# Membrane associated guanylate kinase, WW and PDZ domain containing 1 (MAGI1), Sus scrofa

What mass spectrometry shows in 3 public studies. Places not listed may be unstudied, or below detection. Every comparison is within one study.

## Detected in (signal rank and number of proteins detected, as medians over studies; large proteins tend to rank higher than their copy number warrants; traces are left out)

cerebral cortex	no. 2500 of 4600 (1 study)
pancreas	no. 3900 of 6900 (1 study)
anterior pituitary cells	no. 3900 of 6400 (1 study)